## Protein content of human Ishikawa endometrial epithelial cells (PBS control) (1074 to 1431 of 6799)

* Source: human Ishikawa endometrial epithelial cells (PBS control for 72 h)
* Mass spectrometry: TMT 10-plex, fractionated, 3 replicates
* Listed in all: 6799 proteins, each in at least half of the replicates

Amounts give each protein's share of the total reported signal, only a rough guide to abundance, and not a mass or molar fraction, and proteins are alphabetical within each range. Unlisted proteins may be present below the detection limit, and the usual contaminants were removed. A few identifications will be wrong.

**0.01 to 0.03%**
Symbol,Protein id,Protein name
ABCB7,O75027,"Iron-sulfur clusters transporter ABCB7, mitochondrial"
ABCF1,Q8NE71,ATP-binding cassette sub-family F member 1
ACAP2,Q15057,"Arf-GAP with coiled-coil, ANK repeat and PH domain-containing protein 2"
ACSL3,O95573,Fatty acid CoA ligase Acsl3
ACTL6A,O96019,Actin-like protein 6A
ADAM9,Q13443,Disintegrin and metalloproteinase domain-containing protein 9
ADD3,Q9UEY8,Gamma-adducin
ADSL,P30566,Adenylosuccinate lyase
AGRN,O00468,Agrin
AHCTF1,Q8WYP5,Protein ELYS
AK2,P54819,"Adenylate kinase 2, mitochondrial"
AK3,Q9UIJ7,"GTP:AMP phosphotransferase AK3, mitochondrial"
AKAP8,O43823,A-kinase anchor protein 8
AKAP9,Q99996,A-kinase anchor protein 9
ALDH5A1,P51649,"Succinate-semialdehyde dehydrogenase, mitochondrial"
ANKFY1,Q9P2R3,Rabankyrin-5
ANKLE2,Q86XL3,Ankyrin repeat and LEM domain-containing protein 2
AP3D1,O14617,AP-3 complex subunit delta-1
ARFGAP2,Q8N6H7,ADP-ribosylation factor GTPase-activating protein 2
ARFGEF1,Q9Y6D6,Brefeldin A-inhibited guanine nucleotide-exchange protein 1
ARFIP1,P53367,Arfaptin-1
ARGLU1,Q9NWB6,Arginine and glutamate-rich protein 1
ARMC10,Q8N2F6,Armadillo repeat-containing protein 10
ARPC1B,O15143,Actin-related protein 2/3 complex subunit 1B
ARPC4,P59998,Actin-related protein 2/3 complex subunit 4
ARPC5,O15511,Actin-related protein 2/3 complex subunit 5
ATL3,Q6DD88,Atlastin-3
ATP6V1C1,P21283,V-type proton ATPase subunit C 1
ATXN2,Q99700,Ataxin-2
BAG2,O95816,BAG family molecular chaperone regulator 2
BASP1,P80723,Brain acid soluble protein 1
BCCIP,Q9P287,BRCA2 and CDKN1A-interacting protein
BDH1,Q02338,"D-beta-hydroxybutyrate dehydrogenase, mitochondrial"
BLVRA,P53004,Biliverdin reductase A
BOLA2,Q9H3K6,BolA-like protein 2
BPNT1,O95861,"3'(2'),5'-bisphosphate nucleotidase 1"
BRIX1,Q8TDN6,Ribosome biogenesis protein BRX1 homolog
BTF3,P20290,Transcription factor BTF3
BZW2,Q9Y6E2,eIF5-mimic protein 1
C2CD5,Q86YS7,C2 domain-containing protein 5
CA2,P00918,Carbonic anhydrase 2
CAB39,Q9Y376,Calcium-binding protein 39
CAST,P20810,Calpastatin
CC2D1A,Q6P1N0,Coiled-coil and C2 domain-containing protein 1A
CCAR1,Q8IX12,Cell division cycle and apoptosis regulator protein 1
CCDC124,Q96CT7,Coiled-coil domain-containing protein 124
CCDC47,Q96A33,PAT complex subunit CCDC47
CCDC6,Q16204,Coiled-coil domain-containing protein 6
CD151,P48509,CD151 antigen
CDC42,P60953,Cell division control protein 42 homolog
CDK1,P06493,Cyclin-dependent kinase 1
CDK2,P24941,Cyclin-dependent kinase 2
CELF1,Q92879,CUGBP Elav-like family member 1
CEP131,Q9UPN4,Centrosomal protein of 131 kDa
CFDP1,Q9UEE9,Craniofacial development protein 1
CFL2,Q9Y281,Cofilin-2
CHMP1B,Q7LBR1,Charged multivesicular body protein 1b
CHMP2A,O43633,Charged multivesicular body protein 2a
CHMP5,Q9NZZ3,Charged multivesicular body protein 5
CIRBP,Q14011,Cold-inducible RNA-binding protein
CISD2,Q8N5K1,CDGSH iron-sulfur domain-containing protein 2
CKB,P12277,Creatine kinase B-type
CLCC1,Q96S66,Chloride channel CLIC-like protein 1
CLIC4,Q9Y696,Chloride intracellular channel protein 4
CLPB,Q9H078,Mitochondrial disaggregase
CLPX,O76031,"ATP-dependent clpX-like chaperone, mitochondrial"
CMAS,Q8NFW8,N-acylneuraminate cytidylyltransferase
COL12A1,Q99715,Collagen alpha-1(XII) chain
COLGALT1,Q8NBJ5,Procollagen galactosyltransferase 1
COMT,P21964,Catechol O-methyltransferase
COPS2,P61201,COP9 signalosome complex subunit 2
CSNK2A1,P68400,Casein kinase II subunit alpha
CSNK2A2,P19784,Casein kinase II subunit alpha'
CSRP1,P21291,Cysteine and glycine-rich protein 1
CSTF3,Q12996,Cleavage stimulation factor subunit 3
CTNNBL1,Q8WYA6,Beta-catenin-like protein 1
CUL2,Q13617,Cullin-2
CUL3,Q13618,Cullin-3
CWF19L1,Q69YN2,CWF19-like protein 1
CYB5R1,Q9UHQ9,NADH-cytochrome b5 reductase 1
CYP51A1,Q16850,Lanosterol 14-alpha demethylase
DARS2,Q6PI48,"Aspartate--tRNA ligase, mitochondrial"
DBT,P11182,"Lipoamide acyltransferase component of branched-chain alpha-keto acid dehydrogenase complex, mitochondrial"
DCXR,Q7Z4W1,L-xylulose reductase
DDX18,Q9NVP1,ATP-dependent RNA helicase DDX18
DDX42,Q86XP3,ATP-dependent RNA helicase DDX42
DDX50,Q9BQ39,ATP-dependent RNA helicase DDX50
DECR1,Q16698,"2,4-dienoyl-CoA reductase [(3E)-enoyl-CoA-producing], mitochondrial"
DHX16,O60231,Pre-mRNA-splicing factor ATP-dependent RNA helicase DHX16
DHX30,Q7L2E3,ATP-dependent RNA helicase DHX30
DIS3,Q9Y2L1,Exosome complex exonuclease RRP44
DNAJA2,O60884,DnaJ homolog subfamily A member 2
DNAJC10,Q8IXB1,DnaJ homolog subfamily C member 10
DNAJC17,Q9NVM6,DnaJ homolog subfamily C member 17
DPH5,Q9H2P9,Diphthine methyl ester synthase
DUT,P33316,"Deoxyuridine 5'-triphosphate nucleotidohydrolase, mitochondrial"
DYNC1I2,Q13409,Cytoplasmic dynein 1 intermediate chain 2
EFL1,Q7Z2Z2,Elongation factor-like GTPase 1
EHD1,Q9H4M9,EH domain-containing protein 1
EIF2AK2,P19525,"Interferon-induced, double-stranded RNA-activated protein kinase"
EIF3F,O00303,Eukaryotic translation initiation factor 3 subunit F
EIF3M,Q7L2H7,Eukaryotic translation initiation factor 3 subunit M
ELAC2,Q9BQ52,Zinc phosphodiesterase ELAC protein 2
ENO2,P09104,Gamma-enolase
ERO1A,Q96HE7,ERO1-like protein alpha
ETF1,P62495,Eukaryotic peptide chain release factor subunit 1
EXOC4,Q96A65,Exocyst complex component 4
EXOC5,O00471,Exocyst complex component 5
EXOC7,Q9UPT5,Exocyst complex component 7
EXOSC10,Q01780,Exosome complex component 10
FAF2,Q96CS3,FAS-associated factor 2
FAM3C,Q92520,Protein FAM3C
FAM83H,Q6ZRV2,Protein FAM83H
FBL,P22087,rRNA 2'-O-methyltransferase fibrillarin
FBN2,P35556,Fibrillin-2
FKBP15,Q5T1M5,FK506-binding protein 15
FKBP9,O95302,Peptidyl-prolyl cis-trans isomerase FKBP9
FMR1,Q06787,Fragile X messenger ribonucleoprotein 1
FUBP3,Q96I24,Far upstream element-binding protein 3
FYTTD1,Q96QD9,UAP56-interacting factor
GAK,O14976,Cyclin-G-associated kinase
GALK1,P51570,Galactokinase
GALNT2,Q10471,Polypeptide N-acetylgalactosaminyltransferase 2
GATD3B,A0A0B4J2D5,"Putative glutamine amidotransferase-like class 1 domain-containing protein 3B, mitochondrial"
GBE1,Q04446,"1,4-alpha-glucan-branching enzyme"
GCLC,P48506,Glutamate--cysteine ligase catalytic subunit
GMDS,O60547,"GDP-mannose 4,6 dehydratase"
GNAS,Q5JWF2,Guanine nucleotide-binding protein G(s) subunit alpha isoforms XLas
GNL1,P36915,Guanine nucleotide-binding protein-like 1
GNS,P15586,N-acetylglucosamine-6-sulfatase
GOLGA2,Q08379,Golgin subfamily A member 2
GOLM1,Q8NBJ4,Golgi membrane protein 1
GPD1L,Q8N335,Glycerol-3-phosphate dehydrogenase 1-like protein
GRHPR,Q9UBQ7,Glyoxylate reductase/hydroxypyruvate reductase
GRPEL1,Q9HAV7,"GrpE protein homolog 1, mitochondrial"
GRSF1,Q12849,G-rich sequence factor 1
GSK3B,P49841,Glycogen synthase kinase-3 beta
H2AC21,Q8IUE6,Histone H2A type 2-B
H2BC26,Q8N257,Histone H2B type 3-B
HBS1L,Q9Y450,HBS1-like protein
HGS,O14964,Hepatocyte growth factor-regulated tyrosine kinase substrate
HINT1,P49773,Adenosine 5'-monophosphoramidase HINT1
HIP1,O00291,Huntingtin-interacting protein 1
HK2,P52789,Hexokinase-2
HLTF,Q14527,Helicase-like transcription factor
HMGN5,P82970,High mobility group nucleosome-binding domain-containing protein 5
HOOK3,Q86VS8,Protein Hook homolog 3
HSD17B10,Q99714,3-hydroxyacyl-CoA dehydrogenase type-2
HSD17B12,Q53GQ0,Very-long-chain 3-oxoacyl-CoA reductase
HSPA2,P54652,Heat shock-related 70 kDa protein 2
IDH3B,O43837,"Isocitrate dehydrogenase [NAD] subunit beta, mitochondrial"
IDI1,Q13907,Isopentenyl-diphosphate Delta-isomerase 1
IKBIP,Q70UQ0,Inhibitor of nuclear factor kappa-B kinase-interacting protein
ILKAP,Q9H0C8,Integrin-linked kinase-associated serine/threonine phosphatase 2C
ILVBL,A1L0T0,2-hydroxyacyl-CoA lyase 2
INF2,Q27J81,Inverted formin-2
ISOC1,Q96CN7,Isochorismatase domain-containing protein 1
IST1,P53990,IST1 homolog
ITGAV,P06756,Integrin alpha-V
KDM3B,Q7LBC6,Lysine-specific demethylase 3B
KIF21A,Q7Z4S6,Kinesin-like protein KIF21A
KIF2A,O00139,Kinesin-like protein KIF2A
KRR1,Q13601,KRR1 small subunit processome component homolog
LAMA5,O15230,Laminin subunit alpha-5
LAMB2,P55268,Laminin subunit beta-2
LASP1,Q14847,LIM and SH3 domain protein 1
LBR,Q14739,Delta(14)-sterol reductase LBR
LETM1,O95202,Mitochondrial proton/calcium exchanger protein
LIG1,P18858,DNA ligase 1
LIG3,P49916,DNA ligase 3
LMO7,Q8WWI1,LIM domain only protein 7
LRRC40,Q9H9A6,Leucine-rich repeat-containing protein 40
LYAR,Q9NX58,Cell growth-regulating nucleolar protein
MACROH2A1,O75367,Core histone macro-H2A.1
MAP2,P11137,Microtubule-associated protein 2
MDC1,Q14676,Mediator of DNA damage checkpoint protein 1
METAP1,P53582,Methionine aminopeptidase 1
MLEC,Q14165,Malectin
MRPL11,Q9Y3B7,Large ribosomal subunit protein uL11m
MRPL3,P09001,Large ribosomal subunit protein uL3m
MRPS9,P82933,Small ribosomal subunit protein uS9m
MT-CO2,P00403,Cytochrome c oxidase subunit 2
MTA1,Q13330,Metastasis-associated protein MTA1
MTAP,Q13126,S-methyl-5'-thioadenosine phosphorylase
MTHFD2,P13995,"Bifunctional methylenetetrahydrofolate dehydrogenase/cyclohydrolase, mitochondrial"
MYDGF,Q969H8,Myeloid-derived growth factor
MYO1D,O94832,Unconventional myosin-Id
MYO5C,Q9NQX4,Unconventional myosin-Vc
NAA10,P41227,N-alpha-acetyltransferase 10
NAA25,Q14CX7,"N-alpha-acetyltransferase 25, NatB auxiliary subunit"
NAA50,Q9GZZ1,N-alpha-acetyltransferase 50
NAP1L1,P55209,Nucleosome assembly protein 1-like 1
NAPA,P54920,Alpha-soluble NSF attachment protein
NCAPH,Q15003,Condensin complex subunit 2
NCOA5,Q9HCD5,Nuclear receptor coactivator 5
NDUFS3,O75489,"NADH dehydrogenase [ubiquinone] iron-sulfur protein 3, mitochondrial"
NDUFV1,P49821,"NADH dehydrogenase [ubiquinone] flavoprotein 1, mitochondrial"
NELFE,P18615,Negative elongation factor E
NIPBL,Q6KC79,Nipped-B-like protein
NOC2L,Q9Y3T9,Nucleolar complex protein 2 homolog
NOP58,Q9Y2X3,Nucleolar protein 58
NT5DC1,Q5TFE4,5'-nucleotidase domain-containing protein 1
NUP155,O75694,Nuclear pore complex protein Nup155
NUP214,P35658,Nuclear pore complex protein Nup214
NUP50,Q9UKX7,Nuclear pore complex protein Nup50
OGA,O60502,Protein O-GlcNAcase
P4HA1,P13674,Prolyl 4-hydroxylase subunit alpha-1
PAIP1,Q9H074,Polyadenylate-binding protein-interacting protein 1
PARVA,Q9NVD7,Alpha-parvin
PBDC1,Q9BVG4,Protein PBDC1
PCK2,Q16822,"Phosphoenolpyruvate carboxykinase [GTP], mitochondrial"
PCYOX1,Q9UHG3,Prenylcysteine oxidase 1
PDCD11,Q14690,Protein RRP5 homolog
PDLIM5,Q96HC4,PDZ and LIM domain protein 5
PDLIM7,Q9NR12,PDZ and LIM domain protein 7
PDXDC1,Q6P996,Pyridoxal-dependent decarboxylase domain-containing protein 1
PGM3,O95394,Phosphoacetylglucosamine mutase
PHF6,Q8IWS0,PHD finger protein 6
PITPNB,P48739,Phosphatidylinositol transfer protein beta isoform
PKP2,Q99959,Plakophilin-2
PLCB1,Q9NQ66,"1-phosphatidylinositol 4,5-bisphosphate phosphodiesterase beta-1"
PLOD1,Q02809,"Procollagen-lysine,2-oxoglutarate 5-dioxygenase 1"
PLOD3,O60568,Multifunctional procollagen lysine hydroxylase and glycosyltransferase LH3
PLS1,Q14651,Plastin-1
PLS3,P13797,Plastin-3
PMM2,O15305,Phosphomannomutase 2
PMPCA,Q10713,Mitochondrial-processing peptidase subunit alpha
PNP,P00491,Purine nucleoside phosphorylase
PNPT1,Q8TCS8,"Polyribonucleotide nucleotidyltransferase 1, mitochondrial"
POGLUT3,Q7Z4H8,Protein O-glucosyltransferase 3
POGZ,Q7Z3K3,Pogo transposable element with ZNF domain
PPFIA1,Q13136,Liprin-alpha-1
PPID,Q08752,Peptidyl-prolyl cis-trans isomerase D
PPM1A,P35813,Protein phosphatase 1A
PPP1CB,P62140,Serine/threonine-protein phosphatase PP1-beta catalytic subunit
PPP1R7,Q15435,Protein phosphatase 1 regulatory subunit 7
PPP2R5D,Q14738,Serine/threonine-protein phosphatase 2A 56 kDa regulatory subunit delta isoform
PPP3CA,Q08209,Protein phosphatase 3 catalytic subunit alpha
PPP4R2,Q9NY27,Serine/threonine-protein phosphatase 4 regulatory subunit 2
PPP4R3A,Q6IN85,Serine/threonine-protein phosphatase 4 regulatory subunit 3A
PPP5C,P53041,Serine/threonine-protein phosphatase 5
PPP6C,O00743,Serine/threonine-protein phosphatase 6 catalytic subunit
PPWD1,Q96BP3,Peptidylprolyl isomerase domain and WD repeat-containing protein 1
PRKAR2A,P13861,cAMP-dependent protein kinase type II-alpha regulatory subunit
PRKRA,O75569,Interferon-inducible double-stranded RNA-dependent protein kinase activator A
PRP4K,Q13523,Serine/threonine-protein kinase PRP4 homolog
PRPF4,O43172,U4/U6 small nuclear ribonucleoprotein Prp4
PRRC2B,Q5JSZ5,Protein PRRC2B
PRXL2A,Q9BRX8,Peroxiredoxin-like 2A
PSMB5,P28074,Proteasome subunit beta type-5
PTPN6,P29350,Tyrosine-protein phosphatase non-receptor type 6
PTPRF,P10586,Receptor-type tyrosine-protein phosphatase F
PURA,Q00577,Transcriptional activator protein Pur-alpha
PYCR1,P32322,"Pyrroline-5-carboxylate reductase 1, mitochondrial"
RAB11B,Q15907,Ras-related protein Rab-11B
RAB14,P61106,Ras-related protein Rab-14
RAB35,Q15286,Ras-related protein Rab-35
RAE1,P78406,mRNA export factor RAE1
RALA,P11233,Ras-related protein Ral-A
RBM17,Q96I25,Splicing factor 45
RBM4,Q9BWF3,RNA-binding protein 4
RBM47,A0AV96,RNA-binding protein 47
RCC1,P18754,Regulator of chromosome condensation
RER1,O15258,Protein RER1
RETSAT,Q6NUM9,"All-trans-retinol 13,14-reductase"
RFC4,P35249,Replication factor C subunit 4
RNMT,O43148,mRNA cap guanine-N(7) methyltransferase
RPA2,P15927,Replication protein A 32 kDa subunit
RPL22,P35268,Large ribosomal subunit protein eL22
RPL26L1,Q9UNX3,Ribosomal protein uL24-like
RPL29,P47914,Large ribosomal subunit protein eL29
RPN2,P04844,Dolichyl-diphosphooligosaccharide--protein glycosyltransferase subunit 2
RPRD1A,Q96P16,Regulation of nuclear pre-mRNA domain-containing protein 1A
RPS27L,Q71UM5,Ribosomal protein eS27-like
RPS28,P62857,Small ribosomal subunit protein eS28
RPSA,P08865,Small ribosomal subunit protein uS2
RRS1,Q15050,Ribosome biogenesis regulatory protein homolog
RSU1,Q15404,Ras suppressor protein 1
SAMM50,Q9Y512,Sorting and assembly machinery component 50 homolog
SAR1A,Q9NR31,Small COPII coat GTPase SAR1A
SCRN1,Q12765,Secernin-1
SEC16A,O15027,Protein transport protein Sec16A
SEC23IP,Q9Y6Y8,SEC23-interacting protein
SEC61B,P60468,Protein transport protein Sec61 subunit beta
SF1,Q15637,Splicing factor 1
SF3B6,Q9Y3B4,Splicing factor 3B subunit 6
SFXN1,Q9H9B4,Sideroflexin-1
SH3GL1,Q99961,Endophilin-A2
SIN3A,Q96ST3,Paired amphipathic helix protein Sin3a
SLC16A1,P53985,Monocarboxylate transporter 1
SLC1A5,Q15758,Neutral amino acid transporter B(0)
SLC25A1,P53007,"Tricarboxylate transport protein, mitochondrial"
SLC25A11,Q02978,Mitochondrial 2-oxoglutarate/malate carrier protein
SNRPA1,P09661,U2 small nuclear ribonucleoprotein A'
SNU13,P55769,NHP2-like protein 1
SNX3,O60493,Sorting nexin-3
SON,P18583,Protein SON
SPTLC2,O15270,Serine palmitoyltransferase 2
SRP54,P61011,Signal recognition particle subunit SRP54
SRP9,P49458,Signal recognition particle 9 kDa protein
SRRM1,Q8IYB3,Serine/arginine repetitive matrix protein 1
SRSF5,Q13243,Serine/arginine-rich splicing factor 5
SSR1,P43307,Translocon-associated protein subunit alpha
STAG2,Q8N3U4,Cohesin subunit SA-2
STAT3,P40763,Signal transducer and activator of transcription 3
STRN,O43815,Striatin
STUB1,Q9UNE7,E3 ubiquitin-protein ligase CHIP
STXBP2,Q15833,Syntaxin-binding protein 2
STXBP6,Q8NFX7,Syntaxin-binding protein 6
SUMO1,P63165,Small ubiquitin-related modifier 1
SUMO2,P61956,Small ubiquitin-related modifier 2
TACC3,Q9Y6A5,Transforming acidic coiled-coil-containing protein 3
TANC1,Q9C0D5,Protein TANC1
TAOK1,Q7L7X3,Serine/threonine-protein kinase TAO1
THOC3,Q96J01,THO complex subunit 3
TIA1,P31483,Cytotoxic granule associated RNA binding protein TIA1
TIAL1,Q01085,Nucleolysin TIAR
TKFC,Q3LXA3,Triokinase/FMN cyclase
TM9SF2,Q99805,Transmembrane 9 superfamily member 2
TMCO1,Q9UM00,Calcium load-activated calcium channel
TMED7,Q9Y3B3,Transmembrane emp24 domain-containing protein 7
TMTC3,Q6ZXV5,Protein O-mannosyl-transferase TMTC3
TNKS1BP1,Q9C0C2,182 kDa tankyrase-1-binding protein
TP53BP1,Q12888,TP53-binding protein 1
TP53I3,Q53FA7,Quinone oxidoreductase PIG3
TPD52,P55327,Tumor protein D52
TPD52L2,O43399,Tumor protein D54
TPMT,P51580,Thiopurine S-methyltransferase
TPT1,P13693,Translationally-controlled tumor protein
TRIM2,Q9C040,Tripartite motif-containing protein 2
TRIP11,Q15643,Thyroid receptor-interacting protein 11
TSFM,P43897,"Elongation factor Ts, mitochondrial"
TSG101,Q99816,Tumor susceptibility gene 101 protein
UAP1,Q16222,UDP-N-acetylhexosamine pyrophosphorylase
UBA3,Q8TBC4,NEDD8-activating enzyme E1 catalytic subunit
UBE2N,P61088,Ubiquitin-conjugating enzyme E2 N
UBE2O,Q9C0C9,(E3-independent) E2 ubiquitin-conjugating enzyme
UBE3A,Q05086,Ubiquitin-protein ligase E3A
UBLCP1,Q8WVY7,Ubiquitin-like domain-containing CTD phosphatase 1
UBR5,O95071,E3 ubiquitin-protein ligase UBR5
UBXN4,Q92575,UBX domain-containing protein 4
UFC1,Q9Y3C8,Ubiquitin-fold modifier-conjugating enzyme 1
UMPS,P11172,Uridine 5'-monophosphate synthase
UPF2,Q9HAU5,Regulator of nonsense transcripts 2
VAT1,Q99536,Synaptic vesicle membrane protein VAT-1 homolog
VPS13C,Q709C8,Intermembrane lipid transfer protein VPS13C
VPS4A,Q9UN37,Vacuolar protein sorting-associated protein 4A
WASF2,Q9Y6W5,Actin-binding protein WASF2
WASHC2A,Q641Q2,WASH complex subunit 2A
YBX1,P67809,Y-box-binding protein 1
YTHDF2,Q9Y5A9,YTH domain-containing family protein 2
YWHAB,P31946,14-3-3 protein beta/alpha
YY1,P25490,Transcriptional repressor protein YY1
ZC2HC1A,Q96GY0,Zinc finger C2HC domain-containing protein 1A
ZC3HAV1,Q7Z2W4,Zinc finger CCCH-type antiviral protein 1
ZFR,Q96KR1,Zinc finger RNA-binding protein
ZNF185,O15231,Zinc finger protein 185
ZW10,O43264,Centromere/kinetochore protein zw10 homolog